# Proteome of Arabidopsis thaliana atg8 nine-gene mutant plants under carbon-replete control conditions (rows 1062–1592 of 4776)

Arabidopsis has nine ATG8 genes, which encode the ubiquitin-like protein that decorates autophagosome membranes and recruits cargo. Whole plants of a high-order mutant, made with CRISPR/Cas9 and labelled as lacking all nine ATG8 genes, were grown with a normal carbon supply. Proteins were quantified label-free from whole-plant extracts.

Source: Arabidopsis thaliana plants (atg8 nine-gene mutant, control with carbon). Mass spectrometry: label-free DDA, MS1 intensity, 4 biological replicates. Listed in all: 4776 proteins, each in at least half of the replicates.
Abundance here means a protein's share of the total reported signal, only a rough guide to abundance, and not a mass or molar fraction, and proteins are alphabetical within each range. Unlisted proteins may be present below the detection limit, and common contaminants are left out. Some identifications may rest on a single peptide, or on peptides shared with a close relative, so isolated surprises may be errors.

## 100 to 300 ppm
Gene name	Description
AARE	Acylamino-acid-releasing enzyme
AKHSDH2	Bifunctional aspartokinase/homoserine dehydrogenase 2, chloroplastic
ALEU	Thiol protease aleurain
AOC4	Allene oxide cyclase 4, chloroplastic
ASE2	Amidophosphoribosyltransferase 2, chloroplastic
At1g01800	NAD(P)-binding Rossmann-fold superfamily protein
At1g11930	Pyridoxal phosphate homeostasis protein
AT1G29310.1	
AT1G45201.3	ARABIDOPSIS THALIANA TRIACYLGLYCEROL LIPASE-LIKE 1, triacylglycerol lipase-like 1
AT1G56050.1	
At1g62020	Coatomer subunit alpha-1
At1g62640	Beta-ketoacyl-[acyl-carrier-protein] synthase III, chloroplastic
At1g75280	Isoflavone reductase homolog P3
At2g01070	Lung seven transmembrane receptor family protein
At2g20760	Clathrin light chain 1
At2g39080	EMBRYO DEFECTIVE 2799
At2g47970	NPL4-like protein 2
At3g05900	Uncharacterized protein
At3g11400	eukaryotic translation initiation factor 3G1
At3g11710	Lysine--tRNA ligase, cytoplasmic
At3g19010	Fe2OG dioxygenase domain-containing protein
At3g20790	NAD(P)-binding Rossmann-fold superfamily protein
At3g22850	(thale cress) hypothetical protein
At3g59020	Importin beta-like SAD2 homolog
At3g62120	Proline--tRNA ligase, cytoplasmic
At4g29120	Probable 3-hydroxyisobutyrate dehydrogenase-like 1, mitochondrial
At4g32930	Uncharacterized protein
AT5G08570.3	
At5g09620	Octicosapeptide/Phox/Bem1p family protein
AT5G17170.1	enhancer of sos3-1
At5g22580	Stress-response A/B barrel domain-containing protein At5g22580
At5g42850	Thioredoxin-like protein Clot
At5g47570	NADH dehydrogenase [ubiquinone] 1 beta subcomplex subunit 8, mitochondrial
BXL4	Beta-D-xylosidase 4
CDSP32	Thioredoxin-like protein CDSP32, chloroplastic
CHLD	Magnesium-chelatase subunit ChlD, chloroplastic
CID11	Polyadenylate-binding protein-interacting protein 11
CLPP3	ATP-dependent Clp protease proteolytic subunit 3, chloroplastic
CLPR1	ATP-dependent Clp protease proteolytic subunit-related protein 1, chloroplastic
CLPT1	ATP-dependent Clp protease ATP-binding subunit CLPT1, chloroplastic
CYP20-1	Peptidyl-prolyl cis-trans isomerase CYP20-1
CYTC-1	Cytochrome c-1
DIT1	Dicarboxylate transporter 1, chloroplastic
DJ1B	Protein DJ-1 homolog B
DRP1A	Phragmoplastin DRP1A
DRT100	DNA damage-repair/toleration protein DRT100
DSP4	Phosphoglucan phosphatase DSP4, chloroplastic
ECR1	NEDD8-activating enzyme E1 catalytic subunit
EIF2B	Eukaryotic translation initiation factor 2 subunit beta
ENODL14	Early nodulin-like protein 14
FER1	Ferritin-1, chloroplastic
FFC	Signal recognition particle subunit SRP54, chloroplastic
FKBP12	Peptidyl-prolyl cis-trans isomerase FKBP12
FPS1	Farnesyl pyrophosphate synthase 1, mitochondrial
GAMMACA3	Gamma carbonic anhydrase 3, mitochondrial
GDPDL4	Glycerophosphodiester phosphodiesterase GDPDL4
GRXS15	Monothiol glutaredoxin-S15, mitochondrial
GWD3	Phosphoglucan, water dikinase, chloroplastic
HSBP	Heat shock factor-binding protein
HSP70-17	Heat shock 70 kDa protein 17
HSP90-2	Heat shock protein 90-2
KAS2	3-oxoacyl-[acyl-carrier-protein] synthase II, chloroplastic
KING1	SNF1-related protein kinase regulatory subunit gamma-1
LA1	La protein 1
LEC	Lectin-like protein LEC
LKR/SDH	Alpha-aminoadipic semialdehyde synthase
LTP1	Non-specific lipid-transfer protein 1
MLP28	MLP-like protein 28
MORC3	Protein MICRORCHIDIA 3
MTN1	5'-methylthioadenosine nucleosidase
NAD7	NADH dehydrogenase [ubiquinone] iron-sulfur protein 2
NIT3	Nitrilase 3
NTRC	NADPH-dependent thioredoxin reductase 3
ORP3C	Oxysterol-binding protein-related protein 3C
OVA9	Glutamine--tRNA ligase, cytoplasmic
PAA2	Proteasome subunit alpha type-6-B
PAL3	Phenylalanine ammonia-lyase 3
PAT	Bifunctional aspartate aminotransferase and glutamate/aspartate-prephenate aminotransferase
PAT1	Anthranilate phosphoribosyltransferase, chloroplastic
PER69	Peroxidase 69
PFK4	ATP-dependent 6-phosphofructokinase 4, chloroplastic
PIN1	Peptidyl-prolyl cis-trans isomerase Pin1
PIP1-3	Aquaporin PIP1-3
PMK	Phosphomevalonate kinase, peroxisomal
PPC3	Phosphoenolpyruvate carboxylase 3
PSAN	Photosystem I reaction center subunit N, chloroplastic
psbA	Photosystem II protein D1
PSL5	Probable glucan 1,3-alpha-glucosidase
PUMP1	Mitochondrial uncoupling protein 1
PUR5	Phosphoribosylformylglycinamidine cyclo-ligase, chloroplastic
QCR7-1	Cytochrome b-c1 complex subunit 7-1, mitochondrial
RABA2D	Ras-related protein RABA2d
RABB1C	Ras-related protein RABB1c
RABG3F	Ras-related protein RABG3f
RBOHJ	Putative respiratory burst oxidase homolog protein J
RBP45C	Polyadenylate-binding protein RBP45C
RGGB	RGG repeats nuclear RNA binding protein B
RPL13D	Large ribosomal subunit protein eL13x
RPL18AC	Large ribosomal subunit protein eL20x
RPL18B	Large ribosomal subunit protein eL18y
rpl36	Large ribosomal subunit protein bL36c
RPL8C	Large ribosomal subunit protein uL2x
RPS21C	Small ribosomal subunit protein eS21y
SDH2-1	Succinate dehydrogenase [ubiquinone] iron-sulfur subunit 1, mitochondrial
SKP1A	SKP1-like protein 1A
STR16	Thiosulfate sulfurtransferase 16, chloroplastic
SUMO1	Small ubiquitin-related modifier 1
SYNO	Asparagine--tRNA ligase, chloroplastic/mitochondrial
TIF3H1	Eukaryotic translation initiation factor 3 subunit H
TIP1-1	Aquaporin TIP1-1
TMN9	Transmembrane 9 superfamily member 9
TSA1	Tryptophan synthase alpha chain, chloroplastic
UBC9	SUMO-conjugating enzyme UBC9
UEV1C	Ubiquitin-conjugating enzyme E2 variant 1C
UGP1	UTP--glucose-1-phosphate uridylyltransferase 1
UGT74C1	UDP-glycosyltransferase 74C1
UGT89C1	Flavonol 7-O-rhamnosyltransferase
UVR8	Ultraviolet-B receptor UVR8

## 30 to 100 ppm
Gene	Description
4CLL7	4-coumarate--CoA ligase-like 7
AAO2	Indole-3-acetaldehyde oxidase
ABCF1	ABC transporter F family member 1
ABCI7	Protein ABCI7, chloroplastic
ABCI8	Iron-sulfur cluster assembly SufBD family protein ABCI8, chloroplastic
ADF4	Actin-depolymerizing factor 4
ADT2	Arogenate dehydratase/prephenate dehydratase 2, chloroplastic
AE7	Protein AE7
AGD5	ADP-ribosylation factor GTPase-activating protein AGD5
AHA1	ATPase 1, plasma membrane-type
AHASS1	Acetolactate synthase small subunit 1, chloroplastic
AIM1	Peroxisomal fatty acid beta-oxidation multifunctional protein AIM1
AK1	Aspartokinase 1, chloroplastic
APX3	L-ascorbate peroxidase 3
APY3	Probable apyrase 3
ARGAH2	Arginase 2, chloroplastic/mitochondrial
ARP7	Actin-related protein 7
ASA1	Anthranilate synthase alpha subunit 1, chloroplastic
ASD1	Alpha-L-arabinofuranosidase 1
ASNAP2	Alpha-soluble NSF attachment protein 2
At1g04170	eukaryotic translation initiation factor 2 gamma subunit
At1g05350	Ubiquitin-like modifier-activating enzyme 5
At1g06550	3-hydroxyisobutyryl-CoA hydrolase-like protein 5
At1g06900	Nardilysin-like
At1g07660	Histone H4
AT1G15820.1	light harvesting complex photosystem II subunit 6
AT1G17100.1	cytosolic heme (tetrapyrrole) binding protein 1, haem-binding protein 1
At1g21680	DPP6 N-terminal domain-like protein
At1g22410	Phospho-2-dehydro-3-deoxyheptonate aldolase
At1g29850	double-stranded DNA-binding family protein
At1g33040	Nascent polypeptide-associated complex subunit alpha-like protein 5
AT1G36390.2	Chloroplast GrpE 2
At1g52730	Serine-threonine kinase receptor-associated protein
At1g54220	Dihydrolipoyllysine-residue acetyltransferase component 3 of pyruvate dehydrogenase complex, mitochondrial
At1g55090	Glutamine-dependent NAD(+) synthetase
At1g66070	Eukaryotic translation initiation factor 3 subunit J
At1g67350	At1g67350
At1g76010	Uncharacterized protein At1g76010
At1g78830	EP1-like glycoprotein 2
At2g03820	Nonsense-Mediated mRNA Decay 3
At2g21385	unknown protein.
At2g21530	At2g21530
At2g24580	Probable sarcosine oxidase
At2g25280	Protein MEMO1
AT2G26740.1	soluble epoxide hydrolase
At2g27730	Uncharacterized protein At2g27730, mitochondrial
At2g29340	Tropinone reductase homolog At2g29340
AT2G32180.1	plastid transcriptionally active 18
At2g34560	conserved in ciliated species and in the land plants 1
At2g35010	Thioredoxin O1, mitochondrial
At2g35410	Putative chloroplast RNA binding protein
At2g35920	DExH-box ATP-dependent RNA helicase DExH1
At2g38770	MOS4-ASSOCIATED COMPLEX 7, EMBRYO DEFECTIVE 2765
At2g40290	Eukaryotic translation initiation factor 2 subunit alpha homolog
At2g40660	Nucleic acid-binding, OB-fold-like protein
At2g44640	Expressed protein
At3g02200	Eukaryotic translation initiation factor 3 subunit M
At3g02730	Thioredoxin F1, chloroplastic
At3g02740	Peptidase A1 domain-containing protein
At3g02760	Histidine--tRNA ligase, cytoplasmic
At3g04600	Tryptophan--tRNA ligase, cytoplasmic
AT3G07720.1	
At3g11930	UspA domain-containing protein
At3g12050	Uncharacterized protein At3g12050
At3g15020	Malate dehydrogenase 2, mitochondrial
At3g21500	DXS-like 1, 1-deoxy-D-xylulose 5-phosphate synthase 1, 1-deoxy-D-xylulose 5-phosphate (DXP) synthase 2
At3g21540	Putative WD-repeat protein
At3g26720	Alpha-mannosidase At3g26720
At3g43710	Putative F-box/kelch-repeat protein At3g43710
AT3G48720.1	DEFICIENT IN CUTIN FERULATE
At3g54400	Peptidase A1 domain-containing protein
At3g57890	TBCC domain-containing protein 1
At3g60450	Phosphoglycerate mutase family protein
At3g63540	Thylakoid lumenal 19 kDa protein, chloroplastic
AT4G00860.1	Arabidopsis thaliana ozone-induced protein 1
At4g01860	At4g01860
At4g02110	BRCT domain-containing protein At4g02110
At4g02860	D-amino acid racemase2
At4g05400	At4g05400
At4g09040	Uncharacterized protein AT4g09040
AT4G16450.1	
At4g17560	Large ribosomal subunit protein bL19cz
At4g17830	Acetylornithine deacetylase
At4g18030	Probable methyltransferase PMT14
At4g18440	Adenylosuccinate lyase
At4g18810	NAD(P)-binding Rossmann-fold superfamily protein
At4g21105	Cytochrome-c oxidase/ electron carrier
At4g22690	cytochrome P450, family 706, subfamily A, polypeptide 1
AT4G29260.1	Vegetative Storage Protein 3
At4g29670	Thioredoxin-like 2-2, chloroplastic
At4g29680	Alkaline-phosphatase-like family protein
At4g29700	Uncharacterized protein
At4g30010	AT4g30010/F6G3_40
At4g33760	Aspartate--tRNA ligase, chloroplastic/mitochondrial
At4g36195	Prolyl carboxypeptidase like protein
At4g37340	cytochrome P450, family 81, subfamily D, polypeptide 3
AT4G38920.1	vacuolar-type H(+)-ATPase C3
At4g39280	Phenylalanine--tRNA ligase alpha subunit, cytoplasmic
At5g06060	Tropinone reductase homolog At5g06060
AT5G08540.1	
At5g10730	NAD(P)-binding domain-containing protein
At5g11560	ER membrane protein complex subunit 1
At5g11770	NADH dehydrogenase [ubiquinone] iron-sulfur protein 7, mitochondrial
At5g13850	Nascent polypeptide-associated complex subunit alpha-like protein 3
At5g13980	Probable alpha-mannosidase At5g13980
At5g14240	Uncharacterized protein At5g14240
At5g15320	ATP synthase E chain
At5g15870	glucan endo-1,3-beta-D-glucosidase
AT5G16660.1	
At5g17530	phosphoglucomutase (alpha-D-glucose-1,6-bisphosphate-dependent)
At5g19370	Rhodanese-like/PpiC domain-containing protein 12, chloroplastic
At5g19860	Uncharacterized protein
AT5G26260.1	
At5g27410	Branched-chain-amino-acid aminotransferase-like protein 2
At5g36230	ARM repeat superfamily protein
AT5G38530.1	tryptophan synthase beta type 2
At5g39570	Uncharacterized protein At5g39570
At5g47030	ATP synthase subunit delta', mitochondrial
At5g47190	Large ribosomal subunit protein bL19cy
At5g47840	Adenylate kinase 2, chloroplastic
At5g52840	Probable NADH dehydrogenase [ubiquinone] 1 alpha subcomplex subunit 5, mitochondrial
At5g53140	Probable protein phosphatase 2C 76
At5g57330	glucose-6-phosphate 1-epimerase
At5g58490	NAD-dependent epimerase/dehydratase domain-containing protein
AT5G59613.2	
At5g61510	Probable quinone oxidoreductase
At5g64460	Phosphoglycerate mutase-like protein 1
At5g65750	2-oxoglutarate dehydrogenase, E1 component
ATHX	Thioredoxin X, chloroplastic
ATJ3	Chaperone protein dnaJ 3
ATP4	ATP synthase protein MI25
ATPC1	ATP synthase gamma chain 1, chloroplastic
atpE	ATP synthase epsilon chain, chloroplastic
atpF	ATP synthase subunit b, chloroplastic
ATS1	Glycerol-3-phosphate acyltransferase, chloroplastic
BAM1	Beta-amylase 1, chloroplastic
BETAB-AD	Beta-adaptin-like protein B
BETAC-AD	Beta-adaptin-like protein C
BGLU22	Beta-glucosidase 22
BGLU26	Beta-glucosidase 26, peroxisomal
BPA1	Binding partner of ACD11 1
BSL2	Serine/threonine-protein phosphatase BSL2
CAD1	Probable cinnamyl alcohol dehydrogenase 1
CAD7	Cinnamyl alcohol dehydrogenase 7
CAND1	Cullin-associated NEDD8-dissociated protein 1
CAO	Signal recognition particle 43 kDa protein, chloroplastic
CAT1	Catalase-1
CATHB3	Cathepsin B-like protease 3
CBBY	CBBY-like protein
CBR1	NADH--cytochrome b5 reductase 1
CCR1	Cinnamoyl-CoA reductase 1
CCT6B	T-complex protein 1 subunit zeta 2
CDA1	Cytidine deaminase 1
CER2	Protein ECERIFERUM 2
CHLI2	Magnesium-chelatase subunit ChlI-2, chloroplastic
CHLM	Magnesium protoporphyrin IX methyltransferase, chloroplastic
CLMP1	Protein CLMP1
clpP1	Chloroplastic ATP-dependent Clp protease proteolytic subunit 1
CLPR4	ATP-dependent Clp protease proteolytic subunit-related protein 4, chloroplastic
COX2	Cytochrome c oxidase subunit 2
COX6B-1	Cytochrome c oxidase subunit 6b-1
CPA	N-carbamoylputrescine amidase
CPN60B3	Chaperonin 60 subunit beta 3, chloroplastic
CSN3	COP9 signalosome complex subunit 3
CSN4	COP9 signalosome complex subunit 4
CSN6A	COP9 signalosome complex subunit 6a
CUL1	Cullin-1
CXE5	Probable carboxylesterase 5
CYC1-1	Cytochrome c1 1, heme protein, mitochondrial
CYCLASE1	Cyclase-like protein 1
CYN	Cyanate hydratase
CYP38	Peptidyl-prolyl cis-trans isomerase CYP38, chloroplastic
CYP83A1	Cytochrome P450 83A1
CYSD1	Bifunctional L-3-cyanoalanine synthase/cysteine synthase D1
CYTB5-C	Cytochrome B5 isoform C
DCD	Bifunctional D-cysteine desulfhydrase/1-aminocyclopropane-1-carboxylate deaminase, mitochondrial
DELTA-OAT	Ornithine aminotransferase, mitochondrial
DHDPS2	4-hydroxy-tetrahydrodipicolinate synthase 2, chloroplastic
DHS1	Phospho-2-dehydro-3-deoxyheptonate aldolase 1, chloroplastic
DPE1	4-alpha-glucanotransferase DPE1, chloroplastic/amyloplastic
DRG1	Developmentally-regulated G-protein 1
DRP2A	Dynamin-2A
DSK2A	Ubiquitin domain-containing protein DSK2a
DXS	1-deoxy-D-xylulose-5-phosphate synthase, chloroplastic
EDD1	Glycine--tRNA ligase, chloroplastic/mitochondrial 2
EFTS	Elongation factor Ts, mitochondrial
EIF4A3	Eukaryotic initiation factor 4A-III homolog
EIF6-2	Eukaryotic translation initiation factor 6-2
EMB2247	Valine--tRNA ligase, chloroplastic/mitochondrial 2
EMB2768	Tyrosine--tRNA ligase, chloroplastic/mitochondrial
EMB86	Alanine--tRNA ligase, chloroplastic/mitochondrial
ENODL15	Early nodulin-like protein 15
ERD10	Dehydrin ERD10
ERF1-2	Eukaryotic peptide chain release factor subunit 1-2
ESM1	GDSL esterase/lipase ESM1
FBA4	Fructose-bisphosphate aldolase 4, cytosolic
FBA5	Fructose-bisphosphate aldolase 5, cytosolic
FER3	Ferritin-3, chloroplastic
FER4	Ferritin-4, chloroplastic
FIB1	rRNA 2'-O-methyltransferase fibrillarin 1
FKBP13	Peptidyl-prolyl cis-trans isomerase FKBP13, chloroplastic
FKBP15-2	Peptidyl-prolyl cis-trans isomerase FKBP15-2
FKBP16-3	Peptidyl-prolyl cis-trans isomerase FKBP16-3, chloroplastic
FLA1	Fasciclin-like arabinogalactan protein 1
FLA7	Fasciclin-like arabinogalactan protein 7
FPGS1	Folylpolyglutamate synthase
FRO1	NADH dehydrogenase [ubiquinone] iron-sulfur protein 4, mitochondrial
FTSZ2-1	Cell division protein FtsZ homolog 2-1, chloroplastic
FYPP3	Phytochrome-associated serine/threonine-protein phosphatase 3
GAMMACA2	Gamma carbonic anhydrase 2, mitochondrial
GAPCP2	Glyceraldehyde-3-phosphate dehydrogenase GAPCP2, chloroplastic
GDPDL1	Glycerophosphodiester phosphodiesterase GDPDL1
GGAT2	Glutamate--glyoxylate aminotransferase 2
GLCNAC1PUT1	UDP-N-acetylglucosamine diphosphorylase 1
GLX2-2	Hydroxyacylglutathione hydrolase cytoplasmic
GLYR2	Glyoxylate/succinic semialdehyde reductase 2, chloroplastic
GRXS12	Monothiol glutaredoxin-S12, chloroplastic
GRXS14	Monothiol glutaredoxin-S14, chloroplastic
GSTT1	Glutathione S-transferase T1
GSTU26	Glutathione S-transferase U26
GSTU27	Glutathione S-transferase U27
GSTZ1	Glutathione S-transferase Z1
HEN2	DExH-box ATP-dependent RNA helicase DExH10
HIR3	Hypersensitive-induced response protein 3
HSK	Homoserine kinase
HSP70-15	Heat shock 70 kDa protein 15
HSP70-16	Heat shock 70 kDa protein 16
HSP90-1	Heat shock protein 90-1
HXK1	Hexokinase-1
IGMT4	Indole glucosinolate O-methyltransferase 4
IGMT5	Indole glucosinolate O-methyltransferase 5
ILA	Protein ILITYHIA
IMDH2	3-isopropylmalate dehydrogenase 2, chloroplastic
IMPA1	Importin subunit alpha-1
IPP1	Isopentenyl-diphosphate Delta-isomerase I, chloroplastic
IPS3	Probable inositol 3-phosphate synthase isozyme 3
ISPF	2-C-methyl-D-erythritol 2,4-cyclodiphosphate synthase, chloroplastic
ITPK1	Inositol-tetrakisphosphate 1-kinase 1
ITPK4	Inositol 1,3,4-trisphosphate 5/6-kinase 4
JAL11	Jacalin-related lectin 11
JAL33	Jacalin-related lectin 33
JAL35	Jacalin-related lectin 35
KAS	3-oxoacyl-[acyl-carrier-protein] synthase, mitochondrial
KDSA1	2-dehydro-3-deoxyphosphooctonate aldolase 1
KIN10	SNF1-related protein kinase catalytic subunit alpha KIN10
LCMT1	Leucine carboxyl methyltransferase 1 homolog
LFNR2	Ferredoxin--NADP reductase, leaf isozyme 2, chloroplastic
LHCA2	Photosystem I chlorophyll a/b-binding protein 2, chloroplastic
LHCA4	Chlorophyll a-b binding protein 4, chloroplastic
LHCB4.1	Chlorophyll a-b binding protein CP29.1, chloroplastic
LHCB4.2	Chlorophyll a-b binding protein CP29.2, chloroplastic
LOX1	Linoleate 9S-lipoxygenase 1
LTP5	Non-specific lipid-transfer protein 5
MCCA	Methylcrotonoyl-CoA carboxylase subunit alpha, mitochondrial
MCCB	Methylcrotonoyl-CoA carboxylase beta chain, mitochondrial
MDH2	Malate dehydrogenase 2, cytoplasmic
MES2	Methylesterase 2
MFP2	Peroxisomal fatty acid beta-oxidation multifunctional protein MFP2
MIK2	MDIS1-interacting receptor like kinase 2
MORF8	Multiple organellar RNA editing factor 8, chloroplastic/mitochondrial
MPK4	Mitogen-activated protein kinase 4
MRF3	MA3 DOMAIN-CONTAINING TRANSLATION REGULATORY FACTOR 3
MRSA2	Peptide methionine sulfoxide reductase A2
MSR4	Peptide methionine sulfoxide reductase A4, chloroplastic
MSRB5	Peptide methionine sulfoxide reductase B5
MTK	Methylthioribose kinase
MYB3R3	Transcription factor MYB3R-3
NAA15	N-terminal acetyltransferase A complex auxiliary subunit NAA15
NAD9	NADH dehydrogenase [ubiquinone] iron-sulfur protein 3
NAPRT1	Nicotinate phosphoribosyltransferase 1
NFS2	Cysteine desulfurase 1, chloroplastic
NIFS1	Cysteine desulfurase, mitochondrial
NLP2	Deaminated glutathione amidase, chloroplastic/cytosolic
NRP1	NAP1-related protein 1
NSF	Vesicle-fusing ATPase
NSP5	Thiohydroximate-O-sulfate sulfur/sulfate-lyase (nitrile-forming) NSP5
NUDT14	Nudix hydrolase 14, chloroplastic
OMR1	Threonine dehydratase biosynthetic, chloroplastic
OPR1	12-oxophytodienoate reductase 1
OSCA3.1	Hyperosmolality-gated Ca2+ permeable channel 3.1
OTU2	OVARIAN TUMOR DOMAIN-containing deubiquitinating enzyme 2
OVA2	Isoleucine--tRNA ligase, chloroplastic/mitochondrial
OVA3	Glutamate--tRNA ligase, chloroplastic/mitochondrial
OVA5	Lysine--tRNA ligase, chloroplastic/mitochondrial
PAP3	Probable plastid-lipid-associated protein 3, chloroplastic
PATL2	Patellin-2
PATL3	Patellin-3
PBD1	Proteasome subunit beta type-2-A
PCS1	Glutathione gamma-glutamylcysteinyltransferase 1
PER45	Peroxidase 45
petA	Cytochrome f
PFK7	ATP-dependent 6-phosphofructokinase 7
PGDH3	D-3-phosphoglycerate dehydrogenase 3, chloroplastic
PHB2	Prohibitin-2, mitochondrial
PHOS34	Universal stress protein PHOS34
PIP	Proline iminopeptidase
PIRL9	Plant intracellular Ras-group-related LRR protein 9
PK	Pyridoxal kinase
PKP3	Plastidial pyruvate kinase 3, chloroplastic
PLAT1	PLAT domain-containing protein 1
PME51	Probable pectinesterase/pectinesterase inhibitor 51
PP2AA2	Serine/threonine-protein phosphatase 2A 65 kDa regulatory subunit A beta isoform
PPA4	Soluble inorganic pyrophosphatase 4
PPC3-1.2	Probable protein phosphatase 2C 20
PROC1	Pyrroline-5-carboxylate reductase
PRP39-1	Pre-mRNA-processing factor 39-1
PRP8A	Pre-mRNA-processing-splicing factor 8A
psaA	Photosystem I P700 chlorophyll a apoprotein A1
psaB	Photosystem I P700 chlorophyll a apoprotein A2
psaC	Photosystem I iron-sulfur center
PSAF	Photosystem I reaction center subunit III, chloroplastic
PSAL	Photosystem I reaction center subunit XI, chloroplastic
PSAT2	Phosphoserine aminotransferase 2, chloroplastic
PSB28	Photosystem II reaction center PSB28 protein, chloroplastic
psbC	Photosystem II CP43 reaction center protein
PSRP5	Large ribosomal subunit protein cL37
PTP1	Protein-tyrosine-phosphatase PTP1
PUB28	U-box domain-containing protein 28
PUR7	Phosphoribosylaminoimidazole-succinocarboxamide synthase, chloroplastic
PURA1	Transcription factor Pur-alpha 1
PYL1	Abscisic acid receptor PYL1
PYR1	Abscisic acid receptor PYR1
PYRD	Riboflavin biosynthesis protein PYRD, chloroplastic
QPT	Nicotinate-nucleotide pyrophosphorylase [carboxylating], chloroplastic
RABC1	Ras-related protein RABC1
RABH1B	Ras-related protein RABH1b
RAD52-2	DNA repair RAD52-like protein 2, chloroplastic
RANBP1B	Ran-binding protein 1 homolog b
RBP45A	Polyadenylate-binding protein RBP45A
RBP45B	Polyadenylate-binding protein RBP45B
RD21B	Probable cysteine protease RD21B
REC1	Protein REDUCED CHLOROPLAST COVERAGE 1
RFNR2	Ferredoxin--NADP reductase, root isozyme 2, chloroplastic
RNJ	Ribonuclease J
RP1	Pyruvate, phosphate dikinase regulatory protein 1, chloroplastic
RPL10AC	Large ribosomal subunit protein uL1x
RPL12B	Large ribosomal subunit protein uL11y
RPL13	Large ribosomal subunit protein uL13c
RPL14A	Large ribosomal subunit protein eL14z
RPL19B	Large ribosomal subunit protein eL19z
rpl23-A	Large ribosomal subunit protein uL23cz/uL23cy
RPL27B	Large ribosomal subunit protein eL27y
RPL28	Large ribosomal subunit protein bL28c
RPL31C	Large ribosomal subunit protein eL31x
RPL34B	Large ribosomal subunit protein eL34y
RPL35	Large ribosomal subunit protein bL35c
RPL35AB	Large ribosomal subunit protein eL33z
RPL35AC	Large ribosomal subunit protein eL33y
RPL37A	Large ribosomal subunit protein eL37z
RPL5B	Large ribosomal subunit protein uL18y
RPL9D	Large ribosomal subunit protein uL6x
RPN2	Dolichyl-diphosphooligosaccharide--protein glycosyltransferase subunit 2
RPN2B	26S proteasome non-ATPase regulatory subunit 1 homolog B
RPP1B	Large ribosomal subunit protein P1z
RPP2D	Large ribosomal subunit protein P2w
rps14	Small ribosomal subunit protein uS14c
RPS14C	Small ribosomal subunit protein uS11x
RPS21B	Small ribosomal subunit protein eS21z
RPS5A	Small ribosomal subunit protein uS7z
RPS6	Small ribosomal subunit protein bS6c
S-ACP-DES5	Stearoyl-[acyl-carrier-protein] 9-desaturase 5, chloroplastic
S-ACP-DES6	Stearoyl-[acyl-carrier-protein] 9-desaturase 6, chloroplastic
SBT1.4	Subtilisin-like protease SBT1.4
SBT1.7	Subtilisin-like protease SBT1.7
SCP2	Sterol carrier protein 2
SDH5	Succinate dehydrogenase subunit 5, mitochondrial
SDH6	Succinate dehydrogenase subunit 6, mitochondrial
SEC13A	Protein transport protein SEC13 homolog A
SEC13B	Protein transport protein SEC13 homolog B
SEC23F	Protein transport protein SEC23 F
SEC24B	Protein transport protein SEC24 B
SGT1B	Protein SGT1 homolog B
SKU5	Monocopper oxidase-like protein SKU5
SPP	Stromal processing peptidase, chloroplastic
STY46	Serine/threonine-protein kinase STY46
SUFE1	SufE-like protein 1, chloroplastic/mitochondrial
TIC22	Protein TIC 22, chloroplastic
TIC40	Protein TIC 40, chloroplastic
TIF3K1	Eukaryotic translation initiation factor 3 subunit K
TKL-2	Transketolase-2, chloroplastic
TL17	Thylakoid lumenal 17.4 kDa protein, chloroplastic
TOC159	Translocase of chloroplast 159, chloroplastic
TOC75-3	Protein TOC75-3, chloroplastic
TOL1	TOM1-like protein 1
TOPP1	Serine/threonine-protein phosphatase PP1 isozyme 1
TPT	Triose phosphate/phosphate translocator TPT, chloroplastic
TUBA6	Tubulin alpha-6 chain
UAH	Ureidoglycolate hydrolase
UBA2	Ubiquitin-activating enzyme E1 2
UBP12	Ubiquitin C-terminal hydrolase 12
UBP14	Ubiquitin carboxyl-terminal hydrolase 14
UCRQ-1	Cytochrome b-c1 complex subunit 8-1, mitochondrial
UEV1D	Ubiquitin-conjugating enzyme E2 variant 1D
UGE3	Bifunctional UDP-glucose 4-epimerase and UDP-xylose 4-epimerase 3
UGT72B1	UDP-glycosyltransferase 72B1
UGT74D1	UDP-glycosyltransferase 74D1
UGT74F2	UDP-glycosyltransferase 74F2
UGT78D1	Flavonol-3-O-rhamnosyltransferase
UGT85A2	UDP-glycosyltransferase 85A2
UKL2	Uridine/cytidine kinase UKL1, chloroplastic
VAMP722	Vesicle-associated membrane protein 722
VCS	Enhancer of mRNA-decapping protein 4
VHA-a3	V-type proton ATPase subunit a3
VHA-D	V-type proton ATPase subunit D
VHA-d2	V-type proton ATPase subunit d2
VIPP1	Membrane-associated protein VIPP1, chloroplastic
VLN4	Villin-4
VTE3	2-methyl-6-phytyl-1,4-hydroquinone methyltransferase, chloroplastic
XTH7	Probable xyloglucan endotransglucosylase/hydrolase protein 7
XYL1	Alpha-xylosidase 1
YCF54	Protein YCF54, chloroplastic
YMF19	ATP synthase protein YMF19
ZDS1	Zeta-carotene desaturase, chloroplastic/chromoplastic